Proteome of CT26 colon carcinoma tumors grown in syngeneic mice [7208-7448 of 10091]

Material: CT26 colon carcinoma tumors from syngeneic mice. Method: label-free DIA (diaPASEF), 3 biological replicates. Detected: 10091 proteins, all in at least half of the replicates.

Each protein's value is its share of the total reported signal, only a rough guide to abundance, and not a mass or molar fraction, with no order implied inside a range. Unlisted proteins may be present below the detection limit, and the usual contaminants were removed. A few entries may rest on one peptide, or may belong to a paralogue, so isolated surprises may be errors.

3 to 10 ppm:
- Abat (4-aminobutyrate aminotransferase, mitochondrial)
- Abhd2 (Monoacylglycerol lipase ABHD2)
- Accs (1-aminocyclopropane-1-carboxylate synthase-like protein 1)
- Ace (Angiotensin-converting enzyme)
- Ackr3 (Atypical chemokine receptor 3)
- Adap2 (Arf-GAP with dual PH domain-containing protein 2)
- Add2 (Beta-adducin)
- Ago3 (Protein argonaute-3)
- Akap12 (A-kinase anchor protein 12)
- Akr1c13 (Aldo-keto reductase family 1 member C13)
- Alas1 (5-aminolevulinate synthase, non-specific, mitochondrial)
- Amotl1 (Angiomotin-like protein 1)
- Apobec1 (C->U-editing enzyme APOBEC-1)
- Arap3 (Arf-GAP with Rho-GAP domain, ANK repeat and PH domain-containing protein 3)
- Arhgap12 (Rho GTPase-activating protein 12)
- Armc5 (Armadillo repeat-containing protein 5)
- Arv1 (Protein ARV1)
- Aurka (Aurora kinase A)
- B1ARW8 (Uncharacterized protein C1orf122 homolog)
- Bag4 (BAG family molecular chaperone regulator 4)
- Bend3 (BEN domain-containing protein 3)
- Bhlhe41 (Class E basic helix-loop-helix protein 41)
- Bicra (BRD4-interacting chromatin-remodeling complex-associated protein)
- Birc2 (Baculoviral IAP repeat-containing protein 2)
- Bok (Bcl-2-related ovarian killer protein)
- Borcs8 (BLOC-1-related complex subunit 8)
- C2cd2l (Phospholipid transfer protein C2CD2L)
- Ca4 (Carbonic anhydrase 4)
- Camsap2 (Calmodulin-regulated spectrin-associated protein 2)
- Carmil2 (Capping protein, Arp2/3 and myosin-I linker protein 2)
- Cblb (E3 ubiquitin-protein ligase CBL-B)
- Cd55 (Complement decay-accelerating factor, GPI-anchored)
- Cdc20 (Cell division cycle protein 20 homolog)
- Cdk19 (Cyclin-dependent kinase 19)
- Cenpu (Centromere protein U)
- Ces2e (Pyrethroid hydrolase Ces2e)
- Cfap298 (Cilia- and flagella-associated protein 298)
- Chd7 (Chromodomain-helicase-DNA-binding protein 7)
- Cinp (Cyclin-dependent kinase 2-interacting protein)
- Cklf (Chemokine-like factor)
- Clcn4 (H(+)/Cl(-) exchange transporter 4)
- Clec11a (C-type lectin domain family 11 member A)
- Clec3b (Tetranectin)
- Cnot4 (CCR4-NOT transcription complex subunit 4)
- Col5a2 (Collagen alpha-2(V) chain)
- Coro2a (Coronin-2A)
- Crlf2 (Cytokine receptor-like factor 2)
- Crp (C-reactive protein)
- Csnk1e (Casein kinase I isoform epsilon)
- Ctdsp2 (Carboxy-terminal domain RNA polymerase II polypeptide A small phosphatase 2)
- Ctnnal1 (Alpha-catulin)
- Dcaf15 (DDB1- and CUL4-associated factor 15)
- Dcbld2 (Discoidin, CUB and LCCL domain-containing protein 2)
- Ddit3 (DNA damage-inducible transcript 3 protein)
- Desi1 (Desumoylating isopeptidase 1)
- Dhdh (Trans-1,2-dihydrobenzene-1,2-diol dehydrogenase)
- Dhx34 (Probable ATP-dependent RNA helicase DHX34)
- Dnajb9 (DnaJ homolog subfamily B member 9)
- Dnajc17 (DnaJ homolog subfamily C member 17)
- Dnajc22 (DnaJ homolog subfamily C member 22)
- Dnmt3a (DNA (cytosine-5)-methyltransferase 3A)
- Dock4 (Dedicator of cytokinesis protein 4)
- Dpep1 (Dipeptidase 1)
- Dsp (Desmoplakin)
- Dtna (Dystrobrevin alpha)
- Dync2i2 (Cytoplasmic dynein 2 intermediate chain 2)
- Edem2 (ER degradation-enhancing alpha-mannosidase-like protein 2)
- Elf2 (ETS-related transcription factor Elf-2)
- Emsy (BRCA2-interacting transcriptional repressor EMSY)
- Enah (Protein enabled homolog)
- Evi5 (Ecotropic viral integration site 5 protein)
- Fam185a (Protein FAM185A)
- Fam241a (Uncharacterized protein FAM241A)
- Fam32a (Protein FAM32A)
- Fam83d (Protein FAM83D)
- Fbxl17 (F-box/LRR-repeat protein 17)
- Fgd6 (FYVE, RhoGEF and PH domain-containing protein 6)
- Fgl2 (Fibroleukin)
- Flcn (Folliculin)
- Fmn1 (Formin-1)
- Fn3krp (Ketosamine-3-kinase)
- Glb1l (Beta-galactosidase-1-like protein)
- Gp5 (Platelet glycoprotein V)
- Gpatch4 (G patch domain-containing protein 4)
- Gpd1 (Glycerol-3-phosphate dehydrogenase [NAD(+)], cytoplasmic)
- Gpr183 (G-protein coupled receptor 183)
- Gpr39 (G-protein coupled receptor 39)
- Hmgcr (3-hydroxy-3-methylglutaryl-coenzyme A reductase)
- Hmgn5 (High mobility group nucleosome-binding domain-containing protein 5)
- Hpgds (Hematopoietic prostaglandin D synthase)
- Hps3 (BLOC-2 complex member HPS3)
- Hvcn1 (Voltage-gated hydrogen channel 1)
- Hydin (Hydrocephalus-inducing protein)
- Ice1 (Little elongation complex subunit 1)
- Idua (Alpha-L-iduronidase)
- Igfbp6 (Insulin-like growth factor-binding protein 6)
- Igsf6 (Immunoglobulin superfamily member 6)
- Il18 (Interleukin-18)
- Il6st (Interleukin-6 receptor subunit beta)
- Ing2 (Inhibitor of growth protein 2)
- Ip6k1 (Inositol hexakisphosphate kinase 1)
- Irag2 (Inositol 1,4,5-triphosphate receptor associated 2)
- Itpk1 (Inositol-tetrakisphosphate 1-kinase)
- Kat6a (Histone acetyltransferase KAT6A)
- Kdm2b (Lysine-specific demethylase 2B)
- Klhl20 (Kelch-like protein 20)
- Krit1 (Krev interaction trapped protein 1)
- Lrrc1 (Leucine-rich repeat-containing protein 1)
- Lrrc45 (Leucine-rich repeat-containing protein 45)
- Ly96 (Lymphocyte antigen 96)
- Lyrm7 (Complex III assembly factor LYRM7)
- Lyset (Lysosomal enzyme trafficking factor)
- Lyst (Lysosomal-trafficking regulator)
- Malt1 (Mucosa-associated lymphoid tissue lymphoma translocation protein 1 homolog)
- Manea (Glycoprotein endo-alpha-1,2-mannosidase)
- Mapk8ip3 (C-Jun-amino-terminal kinase-interacting protein 3)
- Mastl (Serine/threonine-protein kinase greatwall)
- Maz (Myc-associated zinc finger protein)
- Mcrs1 (Microspherule protein 1)
- Mcts2 (Malignant T-cell-amplified sequence 2)
- Mettl25b (Methyltransferase-like protein 25B)
- Mfsd6 (Major facilitator superfamily domain-containing protein 6)
- Mgat4a (Alpha-1,3-mannosyl-glycoprotein 4-beta-N-acetylglucosaminyltransferase A)
- Micos10 (MICOS complex subunit Mic10)
- Micu3 (Calcium uptake protein 3, mitochondrial)
- Mks1 (Tectonic-like complex member MKS1)
- Mpzl1 (Myelin protein zero-like protein 1)
- Mrgpra2b (Mas-related G-protein coupled receptor member A2B)
- Mrs2 (Magnesium transporter MRS2 homolog, mitochondrial)
- Mrtfb (Myocardin-related transcription factor B)
- Msln (Mesothelin)
- Mst1 (Hepatocyte growth factor-like protein)
- Myct1 (Myc target protein 1)
- Naa40 (N-alpha-acetyltransferase 40)
- Naalad2 (N-acetylated-alpha-linked acidic dipeptidase 2)
- Naprt (Nicotinate phosphoribosyltransferase)
- Nbr1 (Next to BRCA1 gene 1 protein)
- Ndfip2 (NEDD4 family-interacting protein 2)
- Nfkbib (NF-kappa-B inhibitor beta)
- Nin (Ninein)
- Nipa2 (Magnesium transporter NIPA2)
- Nme4 (Nucleoside diphosphate kinase, mitochondrial)
- Nphp4 (Nephrocystin-4)
- Nudt12 (NAD-capped RNA hydrolase NUDT12)
- Nudt16 (U8 snoRNA-decapping enzyme)
- Olr1 (Oxidized low-density lipoprotein receptor 1)
- Osbpl6 (Oxysterol-binding protein-related protein 6)
- P01786 (Ig heavy chain V region MOPC 47A)
- P18524 (Ig heavy chain V region RF)
- Pabir1 (P2R1A-PPP2R2A-interacting phosphatase regulator 1)
- Pagr1a (PAXIP1-associated glutamate-rich protein 1A)
- Palmd (Palmdelphin)
- Pan3 (PAN2-PAN3 deadenylation complex subunit Pan3)
- Pex12 (Peroxisome assembly protein 12)
- Phldb2 (Pleckstrin homology-like domain family B member 2)
- Phospho2 (Pyridoxal phosphate phosphatase PHOSPHO2)
- Pias1 (E3 SUMO-protein ligase PIAS1)
- Pik3ap1 (Phosphoinositide 3-kinase adapter protein 1)
- Pik3cd (Phosphatidylinositol 4,5-bisphosphate 3-kinase catalytic subunit delta isoform)
- Pirb (Paired immunoglobulin-like receptor B)
- Pkn3 (Serine/threonine-protein kinase N3)
- Plin1 (Perilipin-1)
- Plk2 (Serine/threonine-protein kinase PLK2)
- Plscr4 (Phospholipid scramblase 4)
- Polr3k (DNA-directed RNA polymerase III subunit RPC10)
- Ppp1r11 (E3 ubiquitin-protein ligase PPP1R11)
- Prepl (Prolyl endopeptidase-like)
- Prkg1 (cGMP-dependent protein kinase 1)
- Prr14 (Proline-rich protein 14)
- Prrc2b (Protein PRRC2B)
- Ptprm (Receptor-type tyrosine-protein phosphatase mu)
- Ptprs (Receptor-type tyrosine-protein phosphatase S)
- Q3TEI4 (Uncharacterized protein C15orf39 homolog)
- Q8R092 (Protein C1orf43 homolog)
- Q91WE4 (UPF0729 protein C18orf32 homolog)
- Rere (Arginine-glutamic acid dipeptide repeats protein)
- Rmdn2 (Regulator of microtubule dynamics protein 2)
- Rnf145 (RING finger protein 145)
- Rpe (Ribulose-phosphate 3-epimerase)
- Rrn3 (RNA polymerase I-specific transcription initiation factor RRN3)
- Rtf2 (Replication termination factor 2)
- S1pr2 (Sphingosine 1-phosphate receptor 2)
- Scamp5 (Secretory carrier-associated membrane protein 5)
- Scarf2 (Scavenger receptor class F member 2)
- Sdc2 (Syndecan-2)
- Sec14l1 (SEC14-like protein 1)
- Selenop (Selenoprotein P)
- Sema4a (Semaphorin-4A)
- Sergef (Secretion-regulating guanine nucleotide exchange factor)
- Sgo1 (Shugoshin 1)
- Shkbp1 (SH3KBP1-binding protein 1)
- Siglec12 (Sialic acid-binding Ig-like lectin 12)
- Ski (Ski oncogene)
- Slc25a34 (Solute carrier family 25 member 34)
- Slc35a5 (UDP-sugar transporter protein SLC35A5)
- Slfn5 (Schlafen family member 5)
- Snrnp27 (U4/U6.U5 small nuclear ribonucleoprotein 27 kDa protein)
- Snx33 (Sorting nexin-33)
- Sox13 (Transcription factor SOX-13)
- Spdl1 (Protein Spindly)
- Spon2 (Spondin-2)
- Spty2d1 (Protein SPT2 homolog)
- Ssbp2 (Single-stranded DNA-binding protein 2)
- St14 (Suppressor of tumorigenicity 14 protein homolog)
- St6galnac4 (Alpha-N-acetyl-neuraminyl-2,3-beta-galactosyl-1,3-N-acetyl-galactosaminide alpha-2,6-sialyltransferase)
- Stard13 (StAR-related lipid transfer protein 13)
- Sufu (Suppressor of fused homolog)
- Tango2 (Transport and Golgi organization 2 homolog)
- Tango6 (Transport and Golgi organization protein 6 homolog)
- Tbc1d31 (TBC1 domain family member 31)
- Tbx4 (T-box transcription factor TBX4)
- Them4 (Acyl-coenzyme A thioesterase THEM4)
- Tmem184c (Transmembrane protein 184C)
- Tmem208 (Transmembrane protein 208)
- Tmem220 (Transmembrane protein 220)
- Tmem223 (Transmembrane protein 223)
- TMEM229B (Transmembrane protein 229B)
- Tmem38b (Trimeric intracellular cation channel type B)
- Tmem9 (Proton-transporting V-type ATPase complex assembly regulator TMEM9)
- Tmprss7 (Transmembrane protease serine 7)
- Tnk2 (Activated CDC42 kinase 1)
- Tp53 (Cellular tumor antigen p53)
- Trim30a (Tripartite motif-containing protein 30A)
- Trub2 (Pseudouridylate synthase TRUB2, mitochondrial)
- Tst (Thiosulfate sulfurtransferase)
- Ttc21b (Tetratricopeptide repeat protein 21B)
- Ttc8 (Tetratricopeptide repeat protein 8)
- Tut4 (Terminal uridylyltransferase 4)
- Tysnd1 (Peroxisomal leader peptide-processing protease)
- Unc13d (Protein unc-13 homolog D)
- Unc5b (Netrin receptor UNC5B)
- Uri1 (Unconventional prefoldin RPB5 interactor)
- Usp12 (Ubiquitin carboxyl-terminal hydrolase 12)
- Xlr (X-linked lymphocyte-regulated protein PM1)
- Zbtb33 (Transcriptional regulator Kaiso)
- Zdhhc7 (Palmitoyltransferase ZDHHC7)
- Zfand6 (AN1-type zinc finger protein 6)
- Zfp36l1 (mRNA decay activator protein ZFP36L1)
- Znf277 (Zinc finger protein 277)
- Znf280d (Zinc finger protein 280D)
- Znf431 (Zinc finger protein 431)